Zinc finger protein 24 (ZNF24), Homo sapiens (entries 1 to 172 of 344)

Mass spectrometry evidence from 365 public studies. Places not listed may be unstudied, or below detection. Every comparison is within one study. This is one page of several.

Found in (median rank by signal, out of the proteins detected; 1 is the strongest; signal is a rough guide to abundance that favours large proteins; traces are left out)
- MAST109 cells — rank 2000 of 8700 (1 study)
- Mast97 cells — rank 2000 of 8700 (1 study)
- cancer cell lines — rank 2000 of 7300 (1 study)
- neural progenitor cells — rank 2000 of 7300 (3 studies, 2000 to 3600)
- Merkel cell carcinoma xenograft tumor (Homo sapiens with Mus musculus) — rank 2600 of 11000 (1 study)
- Ishikawa cells — rank 2100 of 6800 (1 study)
- SEM cells — rank 2400 of 8100 (1 study)
- KCNR cells — rank 2500 of 8700 (1 study)
- RC-K8 cells — rank 2400 of 7800 (1 study)
- D283 Med cells — rank 2700 of 9600 (1 study)
- Flp-In T-REx 293 cells — rank 2600 of 8300 (1 study)
- iPSC-derived dopaminergic neurons — rank 2600 of 8800 (1 study)
- KMS-34 cells — rank 2000 of 4700 (1 study)
- diffuse intrinsic pontine glioma cells — rank 1500 of 2600 (1 study)
- HEK293T cells — rank 2300 of 6200 (25 studies, middle half 1900 to 3100)
- melanoma cells — rank 2500 of 7400 (1 study)
- KYSE-270 cells — rank 2700 of 8300 (1 study)
- 22Rv1 cells — rank 2200 of 5200 (7 studies, 1300 to 4600)
- neurons — rank 2300 of 5800 (1 study)
- double-positive cells — rank 2300 of 5800 (1 study)
- MOLT-4 cells — rank 2100 of 5000 (1 study)
- LS180 cells — rank 3200 of 11000 (1 study)
- OMM2.3 cells — rank 1700 of 3300 (1 study)
- medulloblastoma tumor — rank 2800 of 8300 (1 study)
- HL-60 cells — rank 2300 of 5500 (4 studies, 2100 to 4000)
- JeKo-1 cells — rank 2300 of 5500 (1 study)
- U937 cells — rank 2300 of 5200 (2 studies, 2100 to 2500)
- MD55A3 cells — rank 2900 of 7700 (1 study)
- SNU-C5 cells (Homo sapiens with Escherichia coli) — rank 3200 of 9100 (1 study)
- hESC-derived organoids — rank 2800 of 7200 (1 study)
- SNU-C5 cells — rank 3000 of 8000 (1 study)
- neural stem cells — rank 3100 of 8400 (2 studies, 2500 to 3600)
- iPSC-derived neuronal cells — rank 3000 of 7600 (1 study)
- Ramos cells — rank 2800 of 6700 (2 studies, 2200 to 3500)
- 293T cells (Homo sapiens with Severe acute respiratory syndrome coronavirus 2) — rank 3000 of 7600 (1 study)
- 293T cells — rank 3000 of 7600 (1 study)
- iPSC-derived midbrain progenitor cells — rank 2900 of 6700 (1 study)
- hepatocytes — rank 2600 of 5200 (1 study)
- CD34+ hematopoietic stem/progenitor cells — rank 3000 of 7000 (1 study)
- Hep3B2.1-7 cells — rank 3000 of 6600 (1 study)
- NCI-H660 cells — rank 3600 of 9500 (1 study)
- RH36 cells — rank 2400 of 4300 (1 study)
- TT cells — rank 3400 of 8100 (1 study)
- TIG-3 cells — rank 3100 of 6700 (1 study)
- H9 embryonic stem cells — rank 2500 of 4600 (1 study)
- MOLM-13 cells — rank 2300 of 3800 (1 study)
- 92-1 cells — rank 2000 of 2900 (1 study)
- NALM-6 cells — rank 3400 of 8100 (1 study)
- adrenal gland — rank 3000 of 6300 (1 study)
- prostate cancer cells — rank 3800 of 9600 (1 study)
- Ewing sarcoma cells — rank 3300 of 7300 (1 study)
- A549-ACE2 cells — rank 2800 of 5100 (1 study)
- SK-MEL-2 cells — rank 3200 of 6600 (1 study)
- A549-ACE2 cells (Homo sapiens with Severe acute respiratory syndrome coronavirus 2) — rank 2800 of 5200 (1 study)
- embryoid bodies — rank 3800 of 9500 (1 study)
- VCaP cells — rank 3100 of 6300 (2 studies, 2800 to 3400)
- MDA-MB-468 cells — rank 4100 of 11000 (1 study)
- medulloblastoma — rank 3500 of 7700 (2 studies, 2800 to 4200)
- HSMM-C3 cells — rank 2500 of 4100 (1 study)
- HT-1080 cells — rank 3700 of 8900 (1 study)
- Jurkat cells — rank 3300 of 7000 (10 studies, middle half 2100 to 4500)
- PANC-1 cells — rank 3400 of 7200 (2 studies, 1300 to 5500)
- acute myeloid leukemia cells — rank 2600 of 4300 (1 study)
- telencephalic organoids — rank 3100 of 5900 (1 study)
- iPSC-derived cardiac cells — rank 3300 of 6800 (1 study)
- EBC-1 cells — rank 3400 of 7100 (1 study)
- SK-MEL-28 cells — rank 4200 of 11000 (1 study)
- fibroblasts — rank 3500 of 7600 (1 study)
- iPSC-derived cardiomyocytes — rank 3700 of 8500 (2 studies, 3700 to 3800)
- vertebra bone marrow — rank 3000 of 5400 (1 study)
- T-ALL cells — rank 3500 of 7500 (1 study)
- iPSC-derived cardioids — rank 2800 of 4600 (1 study)
- KBM-7 cells — rank 3600 of 7500 (1 study)
- cervical squamous cell carcinoma cells — rank 3300 of 6300 (1 study)
- HCT116 cells — rank 3300 of 6300 (15 studies, middle half 3000 to 3600)
- pelvis bone marrow — rank 3100 of 5500 (1 study)
- HAP1 cells — rank 3600 of 7200 (7 studies, 2900 to 5200)
- midbrain organoids — rank 3400 of 6300 (1 study)
- THP-1 cells — rank 3300 of 6100 (9 studies, middle half 3100 to 3500)
- iPSC-derived retinal pigment epithelium — rank 3700 of 7600 (1 study)
- OCI-AML3 cells — rank 3100 of 5200 (2 studies, 2300 to 3900)
- BE(2)-C cells — rank 3700 of 7400 (1 study)
- OCI-AML2 cells — rank 3100 of 5200 (2 studies, 2400 to 3800)
- iPSC-derived neural cells — rank 4000 of 8300 (1 study)
- induced pluripotent stem cells — rank 3900 of 7800 (9 studies, middle half 3500 to 4400)
- naive T cells — rank 3200 of 5400 (1 study)
- CD4+ T cells — rank 3800 of 7700 (2 studies, 2600 to 5100)
- mobilized peripheral blood CD34+ cells — rank 4000 of 8300 (1 study)
- SUM159PT cells — rank 3500 of 6400 (1 study)
- kidney organoids — rank 2900 of 4200 (1 study)
- K562 cells — rank 3700 of 7000 (14 studies, middle half 2800 to 4100)
- LUHMES cells — rank 3000 of 4700 (2 studies, 2500 to 3600)
- SNU-423 cells — rank 3600 of 6600 (1 study)
- breast tumor — rank 3000 of 4600 (3 studies, 1300 to 4300)
- MM.1S cells — rank 3600 of 6500 (2 studies, 2900 to 4200)
- ovarian clear cell carcinoma cells — rank 3500 of 6100 (1 study)
- SW620 cells — rank 4000 of 7900 (1 study)
- SH-SY5Y cells — rank 3900 of 7500 (11 studies, middle half 3000 to 4200)
- A549 cells (Homo sapiens with Influenza A virus) — rank 4100 of 8600 (1 study)
- MCF7 and T47D cells — rank 3900 of 7400 (1 study)
- Huh7 cells (Homo sapiens with Severe acute respiratory syndrome coronavirus 2) — rank 3900 of 7600 (1 study)
- MCF-7 cells — rank 3900 of 7400 (11 studies, middle half 3300 to 4200)
- HEK293 cells — rank 3800 of 7200 (21 studies, middle half 3100 to 4700)
- A375 cells — rank 3700 of 6800 (7 studies, 2100 to 5500)
- LNCaP cells — rank 4000 of 7700 (2 studies, 3900 to 4100)
- cerebral organoids — rank 3900 of 7200 (4 studies, 3800 to 4400)
- T-REx-293 cells — rank 4300 of 8900 (1 study)
- PSN1 cells — rank 4300 of 8900 (1 study)
- ARPE-19 cells — rank 4200 of 8300 (1 study)
- Kasumi-1 cells — rank 3300 of 5200 (2 studies, 3000 to 3700)
- pluripotent stem cells — rank 3500 of 5600 (1 study)
- DAOY cells — rank 3900 of 7000 (1 study)
- U2OS cells — rank 4200 of 8000 (3 studies, 3000 to 4700)
- MV4-11 cells — rank 4000 of 7000 (4 studies, 1800 to 5200)
- pancreatic islets — rank 3900 of 6900 (1 study)
- mammary xenograft tumor (Homo sapiens with Mus musculus) — rank 4300 of 8100 (1 study)
- colorectal cancer organoids — rank 3800 of 6400 (1 study)
- WM239A cells — rank 4000 of 7200 (1 study)
- KM12L4a cells — rank 3600 of 5600 (1 study)
- exocrine pancreas — rank 3900 of 6700 (1 study)
- AMO-1 cells — rank 3400 of 5300 (1 study)
- KM12 cells — rank 3900 of 6700 (1 study)
- T47D cells — rank 4000 of 6900 (1 study)
- LS174T cells — rank 3700 of 6000 (1 study)
- A2780 cells — rank 4200 of 7600 (2 studies, 3400 to 5000)
- MIA PaCa-2 cells — rank 4000 of 7000 (3 studies, 4000 to 5900)
- SK-N-BE(2) cells — rank 4200 of 7600 (1 study)
- RPMI-8226 cells — rank 3800 of 6200 (2 studies, 2600 to 4900)
- Huh7 cells — rank 4300 of 7900 (6 studies, 3400 to 6200)
- trophectoderm-like cells — rank 4500 of 8600 (1 study)
- VL-17A cells — rank 3800 of 6100 (1 study)
- giant cell tumor of bone cells — rank 4100 of 7000 (1 study)
- OCI-Ly1 cells — rank 4300 of 7900 (1 study)
- SW480 cells — rank 3900 of 6500 (3 studies, 3300 to 4300)
- QBI-293 cells — rank 4100 of 7000 (1 study)
- induced neurons — rank 4300 of 7600 (3 studies, 3800 to 4600)
- OPM-2 cells — rank 4400 of 8100 (1 study)
- osteosarcoma cells — rank 4100 of 7100 (1 study)
- SK-MEL-147 cells — rank 4400 of 8000 (1 study)
- HEK293T cells (Homo sapiens with Severe acute respiratory syndrome coronavirus 2) — rank 3600 of 5200 (1 study)
- articular chondrocytes — rank 4200 of 7200 (1 study)
- skin tumor — rank 4000 of 6500 (1 study)
- RKO cells — rank 4200 of 7300 (3 studies, 4200 to 4700)
- HMy2.C1R cells — rank 4400 of 7700 (1 study)
- low-grade serous ovarian carcinoma cell lines — rank 3700 of 5500 (1 study)
- H460 cells — rank 4100 of 6500 (1 study)
- BT-474 cells — rank 4500 of 8000 (2 studies, 4100 to 4800)
- NB4 cells — rank 3900 of 6000 (1 study)
- PLB-985 cells — rank 3900 of 5900 (1 study)
- LP-1 cells — rank 4600 of 8100 (1 study)
- OVCAR-3 cells — rank 4300 of 7300 (1 study)
- Calu-3 cells — rank 4400 of 7400 (2 studies, 4200 to 4500)
- granulosa cells — rank 3800 of 5700 (1 study)
- osteoblasts — rank 4300 of 7100 (1 study)
- GSC456 glioblastoma stem cells — rank 4200 of 7000 (1 study)
- JJN-3 cells — rank 4700 of 8400 (1 study)
- memory T cells — rank 3800 of 5500 (1 study)
- LPS141 cells — rank 4200 of 6600 (1 study)
- embryonic stem cells — rank 4300 of 7200 (5 studies, 3200 to 5600)
- PL-21 cells — rank 3900 of 5700 (1 study)
- BT-549 cells — rank 4300 of 7000 (1 study)
- astrocytes (Homo sapiens with Human immunodeficiency virus 1 with Severe acute respiratory syndrome coronavirus 2) — rank 3800 of 5600 (1 study)
- proximal tubular epithelial cells — rank 4100 of 6400 (1 study)
- DLD-1 cells — rank 4900 of 8900 (3 studies, 1800 to 6200)
- brain — rank 4100 of 6300 (1 study)
- 1BR3-hTERT cells — rank 4400 of 7400 (1 study)
- mesenchymal stem cells — rank 4500 of 7500 (1 study)
- prostate cancer organoids — rank 4400 of 7100 (1 study)
- astrocytes (Homo sapiens with Severe acute respiratory syndrome coronavirus 2) — rank 3900 of 5600 (1 study)
- RD cells — rank 4600 of 7700 (2 studies, 2500 to 6600)
- lentoid bodies — rank 4900 of 8700 (1 study)
- leukemic stem/progenitor cells — rank 4700 of 7800 (1 study)